rpsF, 30S ribosomal protein S6 in Vibrio parahaemolyticus

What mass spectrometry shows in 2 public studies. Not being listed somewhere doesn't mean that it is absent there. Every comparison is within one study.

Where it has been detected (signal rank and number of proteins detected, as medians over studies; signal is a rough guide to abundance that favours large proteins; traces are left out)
* biofilm | rank 77 of 1600 (1 study)
* cultured cells | rank 180 of 2200 (1 study)

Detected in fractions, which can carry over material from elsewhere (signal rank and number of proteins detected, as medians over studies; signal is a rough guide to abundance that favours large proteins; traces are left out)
* cultured cells, culture medium | rank 240 of 790 (1 study)